# Syntaxin 7 (STX7), Canis lupus [A0A5F4C0Q1]

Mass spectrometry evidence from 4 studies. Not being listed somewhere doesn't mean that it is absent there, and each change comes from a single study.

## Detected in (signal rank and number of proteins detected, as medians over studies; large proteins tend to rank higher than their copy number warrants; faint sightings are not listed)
• endothelial colony-forming cells: #1400 of 7200 (1 study)
• mammary tumor: #1100 of 2000 (1 study)

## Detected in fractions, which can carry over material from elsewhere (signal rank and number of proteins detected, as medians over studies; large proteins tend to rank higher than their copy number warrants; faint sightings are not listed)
• dog uterine stromal cells, extracellular vesicles: #330 of 2200 (1 study)

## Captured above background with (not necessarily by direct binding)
• Pals1-APEX2-EGFP with H2O2 (0 min) vs no-peroxide control [streptavidin pull-downs of APEX2 proximity-labelled proteins from MDCK-II cells]: quantified only in Pals1 0 min (n=3)
• Pals1-APEX2-EGFP (0 min) vs NES-APEX2 control [streptavidin pull-downs of APEX2 proximity-labelled proteins from MDCK-II cells]: 2.6x (n=4)